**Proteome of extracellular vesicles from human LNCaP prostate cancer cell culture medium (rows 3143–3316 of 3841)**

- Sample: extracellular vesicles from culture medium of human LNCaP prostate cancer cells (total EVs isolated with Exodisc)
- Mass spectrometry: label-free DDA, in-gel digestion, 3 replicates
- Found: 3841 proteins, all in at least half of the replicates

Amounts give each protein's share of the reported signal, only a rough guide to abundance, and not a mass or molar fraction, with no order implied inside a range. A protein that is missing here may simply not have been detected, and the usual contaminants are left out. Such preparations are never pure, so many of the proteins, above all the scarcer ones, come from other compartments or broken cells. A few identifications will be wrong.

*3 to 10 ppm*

| gene name | accession | protein name | annotated in |
| --- | --- | --- | --- |
| ABCD1 | P33897 | ATP-binding cassette sub-family D member 1 | peroxisome and mitochondrion |
| ABR | Q12979 | Active breakpoint cluster region-related protein | cell projection and dendritic spine |
| ABRAXAS2 | Q15018 | BRISC complex subunit Abraxas 2 | cytoplasm and nucleus |
| ACTR10 | Q9NZ32 | Actin-related protein 10 | cytoplasm and cytoskeleton |
| AFG2A | Q8NB90 | ATPase family gene 2 protein homolog A | cytoplasm and mitochondrion |
| AK6 | Q9Y3D8 | Adenylate kinase isoenzyme 6 | cytoplasm and nucleus |
| ALPP | P05187 | Alkaline phosphatase, placental type | cell membrane |
| ANO6 | Q4KMQ2 | Anoctamin-6 | cell membrane |
| ARFGAP1 | Q8N6T3 | ADP-ribosylation factor GTPase-activating protein 1 | cytoplasm and Golgi |
| BAX | Q07812 | Apoptosis regulator BAX | mitochondrion and cytoplasm |
| BCAR3 | O75815 | Breast cancer anti-estrogen resistance protein 3 | cytoplasm and cell junction |
| BCAS2 | O75934 | Pre-mRNA-splicing factor SPF27 | nucleus and nucleolus |
| BIN1 | O00499 | Myc box-dependent-interacting protein 1 | nucleus and cytoplasm |
| CALU | O43852 | Calumenin | endoplasmic reticulum and Golgi |
| CARHSP1 | Q9Y2V2 | Calcium-regulated heat-stable protein 1 | cytoplasm and p-body |
| CDC42BPG | Q6DT37 | Serine/threonine-protein kinase MRCK gamma | cytoplasm |
| CDK2 | P24941 | Cyclin-dependent kinase 2 | cytoplasm and cytoskeleton |
| CIT | O14578 | Citron Rho-interacting kinase | cytoplasm |
| COG6 | Q9Y2V7 | Conserved oligomeric Golgi complex subunit 6 | Golgi |
| COIL | P38432 | Coilin | nucleus and cajal body |
| CTNNA2 | P26232 | Catenin alpha-2 | cell membrane and cytoplasm |
| CTNNBL1 | Q8WYA6 | Beta-catenin-like protein 1 | nucleus and cytoplasm |
| CTSC | P53634 | Dipeptidyl peptidase 1 | lysosome |
| CUX1 | P39880 | Homeobox protein cut-like 1 | nucleus |
| DCAF11 | Q8TEB1 | DDB1- and CUL4-associated factor 11 |  |
| DDB2 | Q92466 | DNA damage-binding protein 2 | nucleus and chromosome |
| DDX41 | Q9UJV9 | Probable ATP-dependent RNA helicase DDX41 | nucleus and cytoplasm |
| DERA | Q9Y315 | Deoxyribose-phosphate aldolase | cytoplasm and cytoplasmic granule |
| DHX16 | O60231 | Pre-mRNA-splicing factor ATP-dependent RNA helicase DHX16 | nucleus and nucleoplasm |
| DNAJC21 | Q5F1R6 | DnaJ homolog subfamily C member 21 | cytoplasm and nucleus |
| DSG4 | Q86SJ6 | Desmoglein-4 | cell membrane and cell junction |
| EDEM3 | Q9BZQ6 | ER degradation-enhancing alpha-mannosidase-like protein 3 | endoplasmic reticulum |
| EIF2B3 | Q9NR50 | Translation initiation factor eIF2B subunit gamma | cytoplasm and cytosol |
| ELMOD2 | Q8IZ81 | ELMO domain-containing protein 2 |  |
| EMG1 | Q92979 | Ribosomal RNA small subunit methyltransferase NEP1 | nucleus and nucleolus |
| ENTPD5 | O75356 | Nucleoside diphosphate phosphatase ENTPD5 | endoplasmic reticulum and secreted |
| EPB41L2 | O43491 | Band 4.1-like protein 2 | cytoplasm and cytoskeleton |
| ERBB2 | P04626 | Receptor tyrosine-protein kinase erbB-2 | cell membrane and cell projection |
| ERGIC3 | Q9Y282 | Endoplasmic reticulum-Golgi intermediate compartment protein 3 | endoplasmic reticulum and Golgi |
| EXOSC3 | Q9NQT5 | Exosome complex component RRP40 | cytoplasm and nucleus |
| FAM114A2 | Q9NRY5 | Protein FAM114A2 |  |
| FAM234A | Q9H0X4 | Protein FAM234A | membrane |
| FBN2 | P35556 | Fibrillin-2 | secreted and extracellular space |
| FTSJ3 | Q8IY81 | pre-rRNA 2'-O-ribose RNA methyltransferase FTSJ3 | nucleus and nucleolus |
| FYTTD1 | Q96QD9 | UAP56-interacting factor | nucleus and nucleoplasm |
| GALM | Q96C23 | Galactose mutarotase | cytoplasm |
| GALNT3 | Q14435 | Polypeptide N-acetylgalactosaminyltransferase 3 | Golgi |
| GATD1 | Q8NB37 | Glutamine amidotransferase-like class 1 domain-containing protein 1 | secreted and early endosome |
| GLB1 | P16278 | Beta-galactosidase | lysosome and cytoplasm |
| GNPDA2 | Q8TDQ7 | Glucosamine-6-phosphate deaminase 2 | cytoplasm |
| GPAA1 | O43292 | GPI-anchor transamidase component GPAA1 | endoplasmic reticulum |
| GPD1L | Q8N335 | Glycerol-3-phosphate dehydrogenase 1-like protein | cytoplasm |
| GPR89B | P0CG08 | Golgi pH regulator B | Golgi |
| GTF2E1 | P29083 | General transcription factor IIE subunit 1 | nucleus |
| HACD2 | Q6Y1H2 | Very-long-chain (3R)-3-hydroxyacyl-CoA dehydratase 2 | endoplasmic reticulum |
| HAX1 | O00165 | HCLS1-associated protein X-1 | mitochondrion and endoplasmic reticulum |
| HDAC2 | Q92769 | Histone deacetylase 2 | nucleus and cytoplasm |
| HDAC6 | Q9UBN7 | Protein deacetylase HDAC6 | cytoplasm and cytoskeleton |
| HERC2 | O95714 | E3 ubiquitin-protein ligase HERC2 | cytoplasm and cytoskeleton |
| HMMR | O75330 | Hyaluronan mediated motility receptor | cell surface and cytoplasm |
| HPF1 | Q9NWY4 | Histone PARylation factor 1 | chromosome and nucleus |
| IGSF3 | O75054 | Immunoglobulin superfamily member 3 | membrane |
| INTS13 | Q9NVM9 | Integrator complex subunit 13 | nucleus and cytoplasm |
| INTS8 | Q75QN2 | Integrator complex subunit 8 | nucleus and chromosome |
| JMJD6 | Q6NYC1 | Bifunctional arginine demethylase and lysyl-hydroxylase JMJD6 | nucleus and nucleoplasm |
| JPT2 | Q9H910 | Jupiter microtubule associated homolog 2 | cytoplasm and nucleus |
| KIF11 | P52732 | Kinesin-like protein KIF11 | cytoplasm and cytoskeleton |
| KPNA1 | P52294 | Importin subunit alpha-5 | cytoplasm and nucleus |
| LPP | Q93052 | Lipoma-preferred partner | nucleus and cytoplasm |
| MAGT1 | Q9H0U3 | Dolichyl-diphosphooligosaccharide--protein glycosyltransferase subunit MAGT1 | cell membrane and endoplasmic reticulum |
| MAIP1 | Q8WWC4 | m-AAA protease-interacting protein 1, mitochondrial | mitochondrion |
| MAN2A1 | Q16706 | Alpha-mannosidase 2 | Golgi |
| MAP2K7 | O14733 | Dual specificity mitogen-activated protein kinase kinase 7 | nucleus and cytoplasm |
| MAVS | Q7Z434 | Mitochondrial antiviral-signaling protein | mitochondrion and peroxisome |
| MBNL1 | Q9NR56 | Muscleblind-like protein 1 | nucleus and cytoplasm |
| MIA2 | Q96PC5 | Melanoma inhibitory activity protein 2 | endoplasmic reticulum |
| MINPP1 | Q9UNW1 | Multiple inositol polyphosphate phosphatase 1 | endoplasmic reticulum and secreted |
| MKI67 | P46013 | Proliferation marker protein Ki-67 | chromosome and nucleus |
| MMAB | Q96EY8 | Corrinoid adenosyltransferase MMAB | mitochondrion |
| MRPL22 | Q9NWU5 | Large ribosomal subunit protein uL22m | mitochondrion |
| MRPL48 | Q96GC5 | Large ribosomal subunit protein mL48 | mitochondrion |
| MTX2 | O75431 | Metaxin-2 | mitochondrion |
| MYDGF | Q969H8 | Myeloid-derived growth factor | secreted and endoplasmic reticulum |
| MYL12B | O14950 | Myosin regulatory light chain 12B |  |
| MYO5A | Q9Y4I1 | Unconventional myosin-Va |  |
| NDUFA12 | Q9UI09 | NADH dehydrogenase [ubiquinone] 1 alpha subcomplex subunit 12 | mitochondrion |
| NEDD8 | Q15843 | Ubiquitin-like protein NEDD8 | nucleus |
| NEMF | O60524 | Ribosome quality control complex subunit NEMF | cytoplasm and cytosol |
| NETO1 | Q8TDF5 | Neuropilin and tolloid-like protein 1 | cell membrane and postsynaptic density membrane |
| NLE1 | Q9NVX2 | Notchless protein homolog 1 | nucleus and nucleolus |
| NNMT | P40261 | Nicotinamide N-methyltransferase | cytoplasm |
| NOB1 | Q9ULX3 | RNA-binding protein NOB1 | nucleus |
| NOC2L | Q9Y3T9 | Nucleolar complex protein 2 homolog | nucleus and nucleoplasm |
| NUP62 | P37198 | Nuclear pore glycoprotein p62 | nucleus and nuclear pore complex |
| OGFOD1 | Q8N543 | Prolyl 3-hydroxylase OGFOD1 | cytoplasm and nucleus |
| ORC3 | Q9UBD5 | Origin recognition complex subunit 3 | nucleus and chromosome |
| OSBPL11 | Q9BXB4 | Oxysterol-binding protein-related protein 11 | late endosome membrane and Golgi |
| PARG | Q86W56 | Poly(ADP-ribose) glycohydrolase | nucleus and cytoplasm |
| PARN | O95453 | Poly(A)-specific ribonuclease PARN | nucleus and cytoplasm |
| PBRM1 | Q86U86 | Protein polybromo-1 | nucleus |
| PBXIP1 | Q96AQ6 | Pre-B-cell leukemia transcription factor-interacting protein 1 | cytoplasm and cytoskeleton |
| PCNP | Q8WW12 | PEST proteolytic signal-containing nuclear protein | nucleus |
| PDXP | Q96GD0 | Chronophin | cytoplasm and cytosol |
| PEX3 | P56589 | Peroxisomal biogenesis factor 3 | peroxisome |
| PFDN2 | Q9UHV9 | Prefoldin subunit 2 | nucleus and cytoplasm |
| PHF8 | Q9UPP1 | Histone lysine demethylase PHF8 | nucleus and nucleolus |
| PIN4 | Q9Y237 | Peptidyl-prolyl cis-trans isomerase NIMA-interacting 4 | nucleus and nucleolus |
| PLAU | P00749 | Urokinase-type plasminogen activator | secreted |
| POU2F1 | P14859 | POU domain, class 2, transcription factor 1 | nucleus |
| PPFIBP2 | Q8ND30 | Liprin-beta-2 |  |
| PPIH | O43447 | Peptidyl-prolyl cis-trans isomerase H | nucleus and cytoplasm |
| PPWD1 | Q96BP3 | Peptidylprolyl isomerase domain and WD repeat-containing protein 1 | nucleus |
| PRIM2 | P49643 | DNA primase large subunit |  |
| PTAR1 | Q7Z6K3 | Protein prenyltransferase alpha subunit repeat-containing protein 1 |  |
| Q6ZSR9 | Q6ZSR9 | Uncharacterized protein FLJ45252 |  |
| RAB11FIP1 | Q6WKZ4 | Rab11 family-interacting protein 1 | recycling endosome and cytoplasmic vesicle |
| RAB32 | Q13637 | Ras-related protein Rab-32 | mitochondrion and cytoplasmic vesicle |
| RAB6B | Q9NRW1 | Ras-related protein Rab-6B | Golgi and endoplasmic reticulum |
| RAC2 | P15153 | Ras-related C3 botulinum toxin substrate 2 | cytoplasm |
| RALBP1 | Q15311 | RalA-binding protein 1 | cell membrane and cytoplasm |
| RALGAPB | Q86X10 | Ral GTPase-activating protein subunit beta |  |
| RBM12B | Q8IXT5 | RNA-binding protein 12B |  |
| RBM15 | Q96T37 | RNA-binding protein 15 | nucleus and nucleoplasm |
| REXO2 | Q9Y3B8 | Oligoribonuclease, mitochondrial | mitochondrion and cytoplasm |
| RING1 | Q06587 | E3 ubiquitin-protein ligase RING1 | nucleus |
| RNF214 | Q8ND24 | RING finger protein 214 |  |
| RPL36 | Q9Y3U8 | Large ribosomal subunit protein eL36 | cytoplasm and cytosol |
| RPLP1 | P05386 | Large ribosomal subunit protein P1 |  |
| RPP40 | O75818 | Ribonuclease P protein subunit p40 | nucleus and nucleolus |
| RTN4IP1 | Q8WWV3 | NAD(P)H oxidoreductase RTN4IP1, mitochondrial | mitochondrion |
| SAFB2 | Q14151 | Scaffold attachment factor B2 | cytoplasm and nucleus |
| SARS2 | Q9NP81 | Serine--tRNA ligase, mitochondrial | mitochondrion |
| SEPHS2 | Q99611 | Selenide, water dikinase 2 |  |
| SF3B6 | Q9Y3B4 | Splicing factor 3B subunit 6 | nucleus |
| SFXN4 | Q6P4A7 | Sideroflexin-4 | mitochondrion |
| SGSH | P51688 | N-sulphoglucosamine sulphohydrolase | lysosome |
| SHC1 | P29353 | SHC-transforming protein 1 | cytoplasm and cell junction |
| SIRT3 | Q9NTG7 | NAD-dependent protein deacetylase sirtuin-3, mitochondrial | mitochondrion |
| SLC29A1 | Q99808 | Equilibrative nucleoside transporter 1 | basolateral cell membrane and apical cell membrane |
| SLC4A7 | Q9Y6M7 | Sodium bicarbonate cotransporter 3 | basolateral cell membrane and apical cell membrane |
| SMPD4 | Q9NXE4 | Sphingomyelin phosphodiesterase 4 | endoplasmic reticulum and Golgi |
| SNX9 | Q9Y5X1 | Sorting nexin-9 | cytoplasmic vesicle membrane and cell membrane |
| SPCS1 | Q9Y6A9 | Signal peptidase complex subunit 1 | endoplasmic reticulum |
| SRSF4 | Q08170 | Serine/arginine-rich splicing factor 4 | nucleus |
| STAM | Q92783 | Signal transducing adapter molecule 1 | cytoplasm and early endosome membrane |
| SUOX | P51687 | Sulfite oxidase, mitochondrial | mitochondrion |
| SWAP70 | Q9UH65 | Switch-associated protein 70 | cytoplasm and cell membrane |
| TAP2 | Q03519 | Antigen peptide transporter 2 | endoplasmic reticulum |
| TBC1D4 | O60343 | TBC1 domain family member 4 | cytoplasm |
| TCIRG1 | Q13488 | V-type proton ATPase 116 kDa subunit a 3 | membrane |
| THOC5 | Q13769 | THO complex subunit 5 | nucleus and cytoplasm |
| TLL1 | O43897 | Tolloid-like protein 1 | secreted |
| TMED1 | Q13445 | Transmembrane emp24 domain-containing protein 1 | cell membrane and endoplasmic reticulum |
| TMEM165 | Q9HC07 | Putative divalent cation/proton antiporter TMEM165 | Golgi |
| TOP3B | O95985 | DNA topoisomerase 3-beta-1 |  |
| TP53I11 | O14683 | Tumor protein p53-inducible protein 11 | membrane |
| TPM1 | P09493 | Tropomyosin alpha-1 chain | cytoplasm and cytoskeleton |
| TTC27 | Q6P3X3 | Tetratricopeptide repeat protein 27 |  |
| TTI1 | O43156 | TELO2-interacting protein 1 homolog | cytoplasm |
| TYW1 | Q9NV66 | S-adenosyl-L-methionine-dependent tRNA 4-demethylwyosine synthase TYW1 |  |
| UBE2D1 | P51668 | Ubiquitin-conjugating enzyme E2 D1 | cytoplasm |
| UBE4B | O95155 | Ubiquitin conjugation factor E4 B | cytoplasm and nucleus |
| UBQLN2 | Q9UHD9 | Ubiquilin-2 | cytoplasm and nucleus |
| UBTD1 | Q9HAC8 | Ubiquitin domain-containing protein 1 |  |
| UBXN7 | O94888 | UBX domain-containing protein 7 | nucleus |
| USP25 | Q9UHP3 | Ubiquitin carboxyl-terminal hydrolase 25 | cytoplasm and nucleus |
| VPS41 | P49754 | Vacuolar protein sorting-associated protein 41 homolog | endosome membrane and late endosome membrane |
| WASHC2A | Q641Q2 | WASH complex subunit 2A | early endosome membrane and cell membrane |
| WDFY1 | Q8IWB7 | WD repeat and FYVE domain-containing protein 1 | early endosome |
| WFS1 | O76024 | Wolframin | endoplasmic reticulum and cytoplasmic vesicle |
| XPO6 | Q96QU8 | Exportin-6 | nucleus and cytoplasm |
| XYLT2 | Q9H1B5 | Xylosyltransferase 2 | Golgi and secreted |
| YTHDF3 | Q7Z739 | YTH domain-containing family protein 3 | cytoplasm and cytosol |
| ZFYVE1 | Q9HBF4 | Zinc finger FYVE domain-containing protein 1 | Golgi and endoplasmic reticulum |